# sord (Sorbitol dehydrogenase), Danio rerio [F1Q713]

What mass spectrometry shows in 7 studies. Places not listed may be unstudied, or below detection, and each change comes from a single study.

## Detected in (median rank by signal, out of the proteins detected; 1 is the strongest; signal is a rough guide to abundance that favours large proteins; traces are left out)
* liver: rank 120 of 3000 (2 studies, 74 to 170)
* gut: rank 160 of 480 (1 study)
* embryo: rank 650 of 3800 (1 study)
* gastrointestinal tract: rank 500 of 1700 (1 study)
* endothelial cells: rank 710 of 2000 (1 study)
* larval trunk: rank 3100 of 5700 (1 study)